## PG 18:1_18:1

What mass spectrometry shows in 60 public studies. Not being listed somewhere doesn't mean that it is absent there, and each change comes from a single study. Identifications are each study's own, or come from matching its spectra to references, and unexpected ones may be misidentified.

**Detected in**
* liver (Mus musculus)	8 studies
* brain (Mus musculus)	3 studies
* left ventricle (Homo sapiens)	2 studies
* MIA PaCa-2 cells (Homo sapiens)	2 studies
* iPSC-derived microglia (Homo sapiens)	2 studies
* PANC-1 cells (Homo sapiens)	2 studies
* ear skin (Mus musculus)	2 studies
* basal ganglia (Mus musculus)	2 studies
* cerebellum (Mus musculus)	2 studies
* cerebral cortex (Mus musculus)	2 studies
* hippocampus (Mus musculus)	2 studies
* hypothalamus (Mus musculus)	2 studies
* medulla (Mus musculus)	2 studies
* midbrain (Mus musculus)	2 studies
* olfactory bulb (Mus musculus)	2 studies
* pons (Mus musculus)	2 studies
* thalamus (Mus musculus)	2 studies
* cerebrum (Mus musculus)	2 studies
* right ventricle (Ovis aries)	2 studies
* shoot (Arabidopsis thaliana)	1 study
* Abram cells (Canis lupus familiaris)	1 study
* Angus cells (Canis lupus familiaris)	1 study
* Bliley cells (Canis lupus familiaris)	1 study
* CML10C2 cells (Canis lupus familiaris)	1 study
* CML6M cells (Canis lupus familiaris)	1 study
* CMT12 cells (Canis lupus familiaris)	1 study
* CMT27 cells (Canis lupus familiaris)	1 study
* CTAC cells (Canis lupus familiaris)	1 study
* Cindy-HSA cells (Canis lupus familiaris)	1 study
* D17 cells (Canis lupus familiaris)	1 study
* DH82 cells (Canis lupus familiaris)	1 study
* Den-HSA cells (Canis lupus familiaris)	1 study
* Gracie cells (Canis lupus familiaris)	1 study
* HMPOS cells (Canis lupus familiaris)	1 study
* Jones cells (Canis lupus familiaris)	1 study
* Kinsey cells (Canis lupus familiaris)	1 study
* McKinley cells (Canis lupus familiaris)	1 study
* Nike cells (Canis lupus familiaris)	1 study
* OS24 cells (Canis lupus familiaris)	1 study
* OSA8 cells (Canis lupus familiaris)	1 study
* PARKS cells (Canis lupus familiaris)	1 study
* SB cells (Canis lupus familiaris)	1 study
* STSA-1 cells (Canis lupus familiaris)	1 study
* Tyler1 cells (Canis lupus familiaris)	1 study
* Tyler2 cells (Canis lupus familiaris)	1 study
* Yamane cells (Canis lupus familiaris)	1 study
* skeletal muscle (Danio rerio)	1 study
* K562 cells (Homo sapiens)	1 study
* tongue (Homo sapiens)	1 study
* liver (Homo sapiens)	1 study
* dedifferentiated liposarcoma cells (Homo sapiens)	1 study
* subcutaneous adipose tissue (Homo sapiens)	1 study
* visceral adipose tissue (Homo sapiens)	1 study
* blood plasma (Homo sapiens)	1 study
* bone (Homo sapiens)	1 study
* A375 cells (Homo sapiens)	1 study
* A549 cells (Homo sapiens)	1 study
* A549 cells (Homo sapiens with Rickettsia parkeri)	1 study
* feces (Homo sapiens)	1 study
* HCT116 spheroids (Homo sapiens)	1 study
* HT-29 spheroids (Homo sapiens)	1 study
* aortic valve (Homo sapiens)	1 study
* U2OS cells (Homo sapiens)	1 study
* HAP1 cells (Homo sapiens)	1 study
* Hep3B cells (Homo sapiens)	1 study
* HEK293 cells (Homo sapiens)	1 study
* RCC4 cells (Homo sapiens)	1 study
* dorsolateral prefrontal cortex (Homo sapiens)	1 study
* brain (Mesocricetus auratus)	1 study
* C2C12 cells (Mus musculus)	1 study
* adrenal gland (Mus musculus)	1 study
* brown adipose tissue (Mus musculus)	1 study
* feces (Mus musculus)	1 study
* skeletal muscle (Mus musculus)	1 study
* small intestine (Mus musculus)	1 study
* testis (Mus musculus)	1 study
* white adipose tissue (Mus musculus)	1 study
* blood serum (Mus musculus)	1 study
* lung airways (Mus musculus)	1 study
* cultured kidney cells (Mus musculus)	1 study
* lung (Mus musculus)	1 study
* lung (Mus musculus with Mycobacterium tuberculosis)	1 study
* adipose tissue (Mus musculus)	1 study
* heart (Mus musculus)	1 study
* bone marrow myeloid cells (Mus musculus)	1 study
* liver tumor (Mus musculus)	1 study
* spinal cord (Mus musculus)	1 study
* cortex (Mus musculus)	1 study
* cultured cells (Mycoplasma mycoides)	1 study
* spleen (Myotis lucifugus)	1 study
* spleen (Myotis lucifugus with Pseudogymnoascus destructans)	1 study
* white adipose tissue (Myotis lucifugus)	1 study
* optic tectum (Xenopus laevis)	1 study

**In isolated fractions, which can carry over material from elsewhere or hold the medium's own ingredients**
* frontal cortex, extracellular vesicles (Homo sapiens)	1 study
* SK-MEL-28 cells, extracellular vesicles (Homo sapiens)	1 study
* skeletal muscle, mitochondria (Mus musculus)	1 study

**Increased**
* vemurafenib-resistant vs parental, in human A375 melanoma cells: 1.9-fold (n=4)
* lauric acid-rich diet vs normal chow, both with vehicle, in plasma of female mice with experimental autoimmune encephalomyelitis: 4.7-fold (n=9)
* deoxycholic acid in drinking water vs plain water, both on chow diet, in serum of adult male C57BL/6 mice: 2.5-fold (n=11)
* high-fat diet vs chow diet, both with plain water, in serum of adult male C57BL/6 mice: 5.4-fold (n=11)
* Fads2 knockout vs wild type, in brown adipose tissue of 8-10 week old male C57BL/6J mice: 2-fold (n=3)
* Fads2 knockout vs wild type, in liver of 8-10 week old male C57BL/6J mice: 4.3-fold (n=3)
* chronic 10% CCl4 vs olive oil control, in liver of adult male mice: 4.5-fold (n=6)
* 12 weeks after Mycobacterium tuberculosis infection vs uninfected, in lung of adult female BALB/c mice: 1.7-fold (n=5)
* house dust mite sensitization vs saline, filtered air, in microdissected lung airways of adult male BALB/c mice: 1.9-fold (n=8)
* APP knock-in vs no APP knock-in, wild-type Gpr34, 8 months old, in FACS-sorted microglia from brains of mice: 2.6-fold (n=10)
* 3 days after induction of differentiation vs preadipocytes, in primary human subcutaneous white preadipocytes expanded in culture and differentiated into adipocytes: 3-fold (n=3)
* Fads2 knockout vs wild type, in testis of 8-10 week old male C57BL/6J mice: 4-fold (n=3)

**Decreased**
* Ift88 knockout vs Ift88 rescue, in mouse Ift88-null kidney cells: 3.2-fold (n=6)
* GBA1 knockout vs wild type, in human iPSC-derived microglia-like cells (iMG): 1.6-fold (n=3)
* heat stress (38 °C, 1 day) vs control (22 °C), in upper-ground parts of 17-day-old Arabidopsis thaliana Col-0 plants grown on agar plates: 2.2-fold (n=3)

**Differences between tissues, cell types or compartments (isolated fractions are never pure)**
* cerebellum vs cerebral cortex, both 16 weeks old, in Mus musculus: 2-fold higher (n=16)